== Pseudomonas putida KT2440 whole-cell proteome after 50 µM PQQ added at culture start (1 to 193 of 774) ==

Pseudomonas putida KT2440 cultures were given 50 µM pyrroloquinoline quinone (PQQ) at the start of growth and compared with vehicle (DMSO) cultures. PQQ is the cofactor of periplasmic quinoprotein dehydrogenases such as glucose dehydrogenase, which oxidises glucose to gluconate. Its proposed roles beyond redox catalysis, such as binding chaperones and other proteins, are still debated.

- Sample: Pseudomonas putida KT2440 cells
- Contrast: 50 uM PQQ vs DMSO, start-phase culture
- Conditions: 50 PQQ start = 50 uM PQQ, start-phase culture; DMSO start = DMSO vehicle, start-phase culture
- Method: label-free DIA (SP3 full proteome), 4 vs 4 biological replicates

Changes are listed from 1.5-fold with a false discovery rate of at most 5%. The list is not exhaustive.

Of 3699 proteins tested, 227 were higher and 547 lower in “50 PQQ start” than in “DMSO start”.

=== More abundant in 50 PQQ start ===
Gene	Accession	Name	Factor	Replicates agreeing	q
PP_3788	Q88GD6	Non-ribosomal peptide synthetase	5.9-fold	4/4	2e-06
rfbC	Q88LZ4	dTDP-4-dehydrorhamnose 3,5-epimerase	5.8-fold	4/4	9e-06
PP_2486	Q88K07	NADH-dependent flavin oxidoreductase, Oye family	5.4-fold	4/4	1e-05
PP_3777	Q88GE7	Methyltransferase domain-containing protein	5-fold	4/4	1e-06
lysA-I	Q88L58	Diaminopimelate decarboxylase	4.7-fold	4/4	2e-05
PP_4631	Q88E37	Antibiotic biosynthesis monooxygenase	4.5-fold	4/4	0.001
PP_0563	Q88QD1	Response regulator	4-fold	4/4	2e-05
PP_1153	Q88NQ2	Lipoprotein	3.9-fold	4/4	0.001
scpC	Q88RH5	Propionyl-CoA:succinate CoA transferase	3.9-fold	4/4	2e-06
tauD	Q88RA3	Alpha-ketoglutarate-dependent taurine dioxygenase	3.8-fold	4/4	6e-05
PP_5562	A0A140FWB5	Uncharacterized protein	3.7-fold	4/4	9e-06
PP_4018	Q88FR5	Acetyltransferase, GNAT family	3.7-fold	4/4	7e-05
PP_1793	Q88LY3	Glycosyl transferase, group 2 family protein	3.6-fold	4/4	6e-06
PP_0922	Q88PC8	ACP phosphodiesterase	3.5-fold	2/2	0.001
PP_3781	Q88GE3	Oxygen-independent Coproporphyrinogen III oxidase family protein	3.2-fold	4/4	2e-06
PP_0673	Q88Q25	Transcriptional regulator	3.2-fold	4/4	0.003
syrB	Q88GE1	Syringomycin biosynthesis enzyme 2	3.1-fold	4/4	2e-05
PP_5361	Q88C22	47 kDa protein	3.1-fold	4/4	0.0004
PP_3725	Q88GJ7	Acyl-CoA dehydrogenase	3.1-fold	4/4	6e-05
PP_5488	A0A140FW42	Uncharacterized protein	3-fold	4/4	1e-05
nfnB	Q88K59	6,7-dihydropteridine reductase	3-fold	4/4	4e-05
PP_4100	Q88FJ5	Transcriptional regulator, Cro/CI family	2.9-fold	4/4	0.0001
PP_2170	Q88KW9	chorismate mutase	2.7-fold	4/4	0.004
xenB	Q88PD0	Xenobiotic reductase B	2.7-fold	4/4	3e-05
PP_5360	Q88C23	DUF1826 domain-containing protein	2.7-fold	4/4	0.0003
PP_1792	Q88LY4	Glycosyl transferase, group 2 family protein	2.6-fold	4/4	2e-06
PP_5274	Q88CA7	DUF1127 domain-containing protein	2.6-fold	4/4	0.003
pilQ	Q88CV0	Type 4 pili biogenesis protein	2.5-fold	4/4	4e-05
PP_5516	A0A140FW71	Uncharacterized protein	2.5-fold	4/4	2e-06
mltB	Q88DM0	Membrane-bound lytic murein transglycosylase B	2.5-fold	4/4	1e-05
PP_1128	Q88NS6	OmpA family protein	2.5-fold	4/4	4e-06
PP_1789	Q88LY7	Hydrolase, haloacid dehalogenase-like family	2.5-fold	4/4	0.0002
PP_1749	Q88M26	GNAT family acetyltransferase	2.5-fold	4/4	6e-05
PP_3699	Q88GM2	Uncharacterized protein	2.5-fold	4/4	2e-05
PP_4887	Q88DE0	DUF2867 domain-containing protein	2.4-fold	4/4	2e-05
cobG	Q88DJ6	Precorrin-3B synthase	2.4-fold	4/4	0.0009
PP_4362	Q88EU1	HPt domain-containing protein	2.4-fold	4/4	0.0006
gdhA	Q88Q23	Glutamate dehydrogenase	2.4-fold	4/4	7e-05
PP_3782	Q88GE2	Carrier domain-containing protein	2.4-fold	4/4	0.0003
PP_2372	Q88KB8	Periplasmic sugar-binding protein	2.3-fold	4/4	6e-05
dppA-I	Q88PG8	Dipeptide ABC transporter-periplasmic binding protein	2.3-fold	4/4	4e-06
PP_1921	Q88LL0	Restriction endonuclease type IV Mrr domain-containing protein	2.3-fold	4/4	7e-05
ftsB	Q88MF8	Cell division protein FtsB	2.3-fold	4/4	0.0004
PP_1130	Q88NS4	30S ribosomal protein S3	2.3-fold	2/2	0.02
PP_0224	Q88RA9	Monooxygenase, DszC family	2.2-fold	4/4	0.008
PP_3169	Q88I32	Hydrolase	2.2-fold	4/4	0.001
PP_3219	Q88HY4	Alkansulfonate monooxygenase	2.2-fold	4/4	1e-05
PP_5487	A0A140FW41	Uncharacterized protein	2.2-fold	4/4	0.0001
nikD	Q88HL1	Nickel import ATP-binding protein NikD	2.2-fold	4/4	0.0001
PP_2652	Q88JJ7	Hydratase/decarboxylase	2.2-fold	4/4	0.0001
pvdH	Q88F75	Diaminobutyrate-2-oxoglutarate transaminase	2.2-fold	4/4	0.0004
PP_0910	Q88PE0	Cytochrome c domain-containing protein	2.1-fold	4/4	0.0003
PP_5463	A0A140FW12	Uncharacterized protein	2.1-fold	4/4	0.005
glgA	Q88FN9	Glycogen synthase	2.1-fold	4/4	6e-06
phaG	O85207	(R)-3-hydroxydecanoyl-ACP:CoA transacylase	2.1-fold	4/4	0.002
sahR	Q88D61	Transcriptional regulator of methionine metabolism	2-fold	4/4	6e-05
PP_4133	Q88FG3	Transcriptional regulator-related protein	2-fold	4/4	0.006
PP_3321	Q88HN2	DUF4440 domain-containing protein	2-fold	4/4	4e-05
PP_5596	A0A140FWE4	Uncharacterized protein	2-fold	4/4	0.0008
PP_4260	Q88F39	FixH family protein	2-fold	4/4	0.0003
PP_5538	A0A140FW92	ABC transporter, substrate-binding protein	2-fold	4/4	0.0002
PP_3131	Q88I70	Ligase	2-fold	4/4	0.002
PP_1204	Q88NK3	Lipoprotein	2-fold	4/4	0.0001
PP_2294	Q88KJ6	Uncharacterized protein	2-fold	4/4	3e-05
PP_5495	A0A140FW50	Uncharacterized protein	2-fold	4/4	6e-05
hemN	Q88F35	Coproporphyrinogen-III oxidase	2-fold	4/4	1e-05
PP_3930	Q88FZ6	Glycine zipper domain-containing protein	1.9-fold	4/4	0.001
PP_5323	Q88C60	Peptidase, M23/M37 family	1.9-fold	4/4	6e-05
PP_2352	Q88KD8	Cell division protein ZapE	1.9-fold	4/4	0.0003
PP_5201	Q88CI0	UPF0149 protein PP_5201	1.9-fold	4/4	0.0009
PP_0106	Q88RM3	cytochrome-c oxidase	1.9-fold	4/4	0.0004
folE2	Q88HM9	GTP cyclohydrolase FolE2	1.9-fold	4/4	0.002
PP_3707	Q88GL4	DUF6602 domain-containing protein	1.9-fold	4/4	0.0007
PP_4959	Q88D68	Diguanylate cyclase	1.9-fold	4/4	6e-06
yfgD	Q88MC8	Arsenate reductase	1.9-fold	4/4	0.0009
PP_3248	Q88HV5	Dyp-type peroxidase family protein	1.9-fold	4/4	0.0004
atpF	Q88BX0	ATP synthase subunit b	1.9-fold	4/4	0.02
PP_0507	Q88QI5	ABC efflux transporter, ATP-binding protein	1.9-fold	4/4	0.002
recJ	Q88MU1	Single-stranded-DNA-specific exonuclease RecJ	1.9-fold	4/4	0.0001
PP_3692	Q88GM9	RecF/RecN/SMC N-terminal domain-containing protein	1.9-fold	4/4	0.0003
wbpL	Q88LX3	Glycosyl transferase WbpL	1.9-fold	4/4	0.005
gnuK	Q88HE4	Gluconokinase	1.8-fold	4/4	6e-05
mrpG	Q88KR5	Multicomponent potassium-proton antiporter, subunit G	1.8-fold	4/4	0.009
rpmC	Q88QM7	Large ribosomal subunit protein uL29	1.8-fold	4/4	0.04
PP_0319	Q88R15	Cell division protein ZapA	1.8-fold	4/4	0.0008
PP_4973	Q88D54	EamA domain-containing protein	1.8-fold	4/4	0.005
murI	Q88PW2	Glutamate racemase	1.8-fold	4/4	0.001
PP_2037	Q88L98	Aldolase	1.8-fold	4/4	0.0003
argC2	P59308	N-acetyl-gamma-glutamyl-phosphate reductase 2	1.8-fold	4/4	0.0007
PP_3724	Q88GJ8	Acyl-CoA synthetase	1.8-fold	4/4	0.001

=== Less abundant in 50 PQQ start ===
Gene name	Accession	Name	Factor	Replicates agreeing	q
PP_1091	Q88NW3	Leucyl-tRNA synthetase	17-fold	2/2	0.0002
phhA	Q88EH3	Phenylalanine-4-hydroxylase	11-fold	4/4	8e-07
bkdAA	Q88EQ2	2-oxoisovalerate dehydrogenase subunit alpha	10-fold	4/4	3e-07
hmgA	Q88E47	Homogentisate 1,2-dioxygenase	9.6-fold	4/4	3e-08
PP_2791	Q88J58	Aminoglycoside phosphotransferase	8.8-fold	4/4	9e-07
acoB	Q88QE0	Acetoin:2,6-dichlorophenolindophenol oxidoreductase subunit beta	8.6-fold	4/4	2e-05
bdhA	Q88QE2	2,3-butanediol dehydrogenase	8.5-fold	2/2	0.002
mmsA-II	Q88E01	Methylmalonate-semialdehyde dehydrogenase	7.6-fold	4/4	8e-07
PP_5593	A0A140FWE1	Stress-induced protein	7.4-fold	2/2	0.0007
PP_0508	Q88QI4	Zinc-binding protein	7.3-fold	4/4	6e-06
PP_2793	Q88J56	Acyl-CoA dehydrogenase family protein	7.2-fold	4/4	8e-07
PP_1418	Q88N00	Tricarboxylate transport protein TctC	7.2-fold	4/4	3e-05
cusF	Q88BZ5	Probable exported copper efflux protein	6.8-fold	4/4	2e-05
hpd	Q88HC7	4-hydroxyphenylpyruvate dioxygenase	6.8-fold	4/4	9e-09
PP_5732	A0A140FWT6	Metal-binding protein	6.6-fold	4/4	1e-05
PP_3008	Q88IJ1	Lipoprotein	6.6-fold	4/4	4e-05
bkdAB	Q88EQ1	Branched-chain alpha-keto acid dehydrogenase complex, beta subunit	6.5-fold	4/4	8e-07
PP_2345	Q88KE5	PepSY domain-containing protein	6.2-fold	4/4	4e-05
atoA	Q88I79	3-oxoadipate CoA-transferase	6.1-fold	4/4	3e-07
mucA	Q88MZ0	Sigma factor AlgU negative regulatory protein	5.9-fold	4/4	6e-06
atoB	Q88I78	3-oxoadipate CoA-transferase	5.7-fold	4/4	8e-07
PP_0412	Q88QS6	Polyamine ABC transporter, periplasmic polyamine-binding protein	5.7-fold	4/4	4e-06
PP_2712	Q88JD7	Uncharacterized protein	5.6-fold	4/4	1e-05
PP_5480	A0A140FW33	Lipoprotein	5-fold	3/3	2e-05
PP_3153	Q88I48	Carboxypeptidase regulatory-like domain-containing protein	4.9-fold	2/2	5e-05
phhB	Q88EH2	Pterin-4-alpha-carbinolamine dehydratase	4.9-fold	4/4	8e-07
PP_0333	Q88R01	Putative ATP-dependent zinc protease domain-containing protein	4.9-fold	4/4	8e-06
PP_0092	Q88RN7	Lipoprotein	4.8-fold	3/3	0.0003
PP_2710	Q88JD9	Biliverdin-producing heme oxygenase	4.8-fold	4/4	2e-05
pstS	Q88JJ3	Phosphate-binding protein PstS	4.8-fold	4/4	3e-05
PP_1110	Q88NU4	serine O-acetyltransferase	4.8-fold	4/4	6e-06
betX	Q88M34	Choline / betaine / carnitine ABC transporter-substrate binding protein BetX	4.7-fold	4/4	8e-07
pucM	Q88F14	5-hydroxyisourate hydrolase	4.7-fold	4/4	1e-05
liuC	Q88FM3	Methylglutaconyl-CoA hydratase	4.6-fold	4/4	1e-06
PP_5363	Q88C20	DUF3617 domain-containing protein	4.6-fold	3/3	0.0001
gltI	Q88NY2	Glutamate / aspartate ABC transporter-periplasmic binding protein	4.6-fold	4/4	3e-05
PP_4707	Q88DW1	OsmY-related protein	4.6-fold	4/4	2e-06
acoA	Q88QD9	Acetoin:2,6-dichlorophenolindophenol oxidoreductase subunit alpha	4.4-fold	2/2	0.006
benC	Q88I38	Benzoate 1,2-dioxygenase electron transfer component	4.4-fold	4/4	3e-05
PP_3963	Q88FW4	Stress-induced protein	4.4-fold	4/4	0.0004
urtB	Q88DI3	Urea ABC transporter	4.4-fold	4/4	9e-05
PP_3081	Q88IB8	YbhB/YbcL family Raf kinase inhibitor-like protein	4.4-fold	4/4	0.0007
PP_3496	Q88H65	Endoribonuclease L-PSP	4.2-fold	4/4	1e-05
PP_2646	Q88JK3	DUF2493 domain-containing protein	4.2-fold	4/4	7e-06
PP_5329	Q88C54	Phosphate-binding protein	4.2-fold	4/4	9e-06
PP_1038	Q88P15	NGG1p interacting factor NIF3	4.1-fold	4/4	7e-05
yhdW	Q88NB5	Amino-acid ABC transporter-binding protein YhdW	4.1-fold	4/4	8e-07
PP_2575	Q88JS3	YMGG-like Gly-zipper domain-containing protein	4.1-fold	4/4	3e-06
PP_4770	Q88DQ3	DUF2076 domain-containing protein	4.1-fold	4/4	4e-06
PP_1726	Q88M48	ABC transporter, periplasmic binding protein	4-fold	4/4	3e-05
lpdV	Q88EP9	Dihydrolipoyl dehydrogenase	4-fold	4/4	3e-06
PP_2685	Q88JG4	Peptidase	3.9-fold	4/4	0.0001
PP_2941	Q88IQ8	Abasic site processing protein	3.9-fold	4/4	1e-05
PP_4561	Q88EA5	UPF0337 protein PP_4561	3.9-fold	4/4	4e-05
PP_2323	Q88KG7	N-acetyltransferase domain-containing protein	3.9-fold	4/4	0.008
bkdB	Q88EQ0	Dihydrolipoamide acetyltransferase component of pyruvate dehydrogenase complex	3.9-fold	4/4	9e-06
aphA	Q88C43	Acetylpolyamine aminohydrolase	3.8-fold	4/4	2e-06
paaK	Q88HS4	Phenylacetate-coenzyme A ligase	3.8-fold	4/4	0.001
PP_4775	Q88DP8	Glycine zipper family protein	3.8-fold	4/4	8e-05
PP_2745	Q88JA4	Universal stress protein family	3.8-fold	4/4	1e-05
kguK	Q88HH9	2-ketogluconokinase	3.8-fold	4/4	4e-06
mdeA	Q88NA4	L-methionine gamma-lyase	3.7-fold	4/4	5e-06
acoC	Q88QE1	Dihydrolipoyllysine-residue acetyltransferase component of acetoin cleaving system	3.7-fold	2/2	0.01
ttg2D	Q88P91	Toluene tolerance protein	3.7-fold	4/4	4e-05
yqeF	Q88E32	Acetyl-CoA acetyltransferase	3.7-fold	4/4	1e-06
PP_2247	Q88KP3	Endoribonuclease	3.7-fold	4/4	0.0003
PP_0182	Q88RE8	Uncharacterized protein	3.6-fold	3/3	0.0009
PP_4871	Q88DF4	Cytokinin riboside 5'-monophosphate phosphoribohydrolase	3.6-fold	4/4	0.0003
PP_5319	Q88C64	Lipoprotein	3.6-fold	4/4	9e-05
PP_0087	Q88RP2	DUF1161 domain-containing protein	3.6-fold	4/4	8e-05
urtA	Q88DI4	Urea ABC transporter, periplasmic protein	3.6-fold	4/4	6e-05
PP_4435	Q88EL9	RidA family protein	3.5-fold	4/4	0.0005
PP_5156	Q88CM4	DUF4399 domain-containing protein	3.5-fold	4/4	5e-06
PP_3954	Q88FX3	C4-dicarboxylate ABC transporter	3.5-fold	4/4	2e-05
bkdR	Q88EQ3	Bkd operon transcriptional regulator	3.5-fold	4/4	0.0002
urtC	Q88DI2	Urea ABC transporter, permease protein	3.5-fold	2/2	0.007
PP_1663	Q88MB1	Dehydrogenase	3.5-fold	4/4	1e-05
PP_5332	Q88C51	Putative glucose-6-phosphate 1-epimerase	3.5-fold	4/4	3e-05
hmgB	Q88E48	fumarylacetoacetase	3.5-fold	4/4	8e-07
PP_5157	Q88CM3	Solute-binding protein family 3/N-terminal domain-containing protein	3.4-fold	4/4	1e-05
mmsB	Q88E02	3-hydroxyisobutyrate dehydrogenase	3.4-fold	4/4	7e-06
PP_5333	Q88C50	Lipoprotein	3.4-fold	4/4	4e-05
ppnP	Q88F51	Pyrimidine/purine nucleoside phosphorylase	3.3-fold	4/4	8e-05
glnK	Q88CE7	Activator of NRII(GlnL/NtrB) phosphatase	3.3-fold	4/4	9e-05
PP_1712	Q88M62	Uncharacterized protein	3.3-fold	4/4	6e-06
PP_2396	Q88K95	DUF4174 domain-containing protein	3.3-fold	4/4	3e-05
PP_0619	Q88Q76	Branched-chain amino acid ABC transporter, periplasmic amino acid-binding protein	3.3-fold	4/4	9e-05
PP_4428	Q88EM6	Amino acid ABC transporter, periplasmic amino acid-binding protein	3.3-fold	4/4	9e-06
sbp-II	Q88CK9	Sulfate ABC transporter	3.2-fold	4/4	0.0001
PP_2794	Q88J55	Oxidoreductase, short chain dehydrogenase/reductase family	3.2-fold	3/3	0.0006

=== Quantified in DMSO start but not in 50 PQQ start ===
Gene name	Protein id	Protein name	Replicates detected
PP_1662	Q88MB2	Uncharacterized protein	4/4
paaA	Q88HS5	Ring 1,2-phenylacetyl-CoA epoxidase alpha subunit	4/4
paaC	Q88HS7	Ring 1,2-phenylacetyl-CoA epoxidase beta subunit	4/4
PP_0353	Q88QY1	Exonuclease	4/4
paaE	Q88HS9	Ring 1,2-phenylacetyl-CoA epoxidase, reductase subunit	4/4
paaH	Q88HS1	3-hydroxyadipyl-CoA dehydrogenase	4/4
PP_0710	Q88PY8	SnoaL-like domain-containing protein	4/4
PP_4531	Q88ED4	Secreted protein	4/4
benR	Q88I42	BenABC operon transcriptional activator	4/4
paaF	Q88HR9	Enoyl-CoA hydratase-isomerase	4/4
PP_2666	Q88JI3	Rhodanese domain-containing protein	4/4
PP_0556	Q88QD8	Acetoin catabolism protein	4/4
paaY	Q88HR8	Detoxifying thioesterase of the phenylacetate degradation pathway	4/4

The lower proteins cluster in aromatic and amino-acid catabolism: phenylalanine hydroxylase (PhhA), Hpd and HmgA of the tyrosine route, branched-chain keto-acid dehydrogenase (BkdAA, BkdAB), and acetoin and butanediol enzymes (AcoB, BdhA). Phenylacetate-degradation proteins (Paa) and the benzoate activator BenR are not detected with PQQ. Among the rises are the non-ribosomal peptide synthetase PP_3788, the methyltransferase PP_3777, the rhamnose-pathway epimerase RfbC and an Old Yellow Enzyme-family flavin oxidoreductase.